Title: Arginyl-tRNA--protein transferase 1 (ATE1) in Equus caballus

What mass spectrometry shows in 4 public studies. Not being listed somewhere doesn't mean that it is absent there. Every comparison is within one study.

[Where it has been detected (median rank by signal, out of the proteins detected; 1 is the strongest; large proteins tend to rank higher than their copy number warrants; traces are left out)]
* articular cartilage  #1800 of 3000 (1 study)
* right atrium  #2200 of 3900 (2 studies, 1800 to 2600)
* left atrium  #2300 of 3800 (2 studies, 1900 to 2700)
* left ventricle  #2200 of 3600 (2 studies, 1800 to 2700)
* right ventricle  #2600 of 4600 (1 study)
* common digital extensor tendon  #2500 of 3800 (1 study)
* deep digital flexor tendon  #2600 of 3900 (1 study)
* superficial digital flexor tendon  #2900 of 4600 (1 study)